== Neurospora crassa Nucleic acid-binding protein (NCU16466) ==

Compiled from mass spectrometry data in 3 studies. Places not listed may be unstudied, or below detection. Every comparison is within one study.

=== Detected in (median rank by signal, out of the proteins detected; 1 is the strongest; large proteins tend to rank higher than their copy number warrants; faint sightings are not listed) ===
cultured cells [#430 of 3200 (2 studies, 230 to 620)]
conidia [#980 of 3600 (1 study)]
mycelium [#1000 of 3600 (1 study)]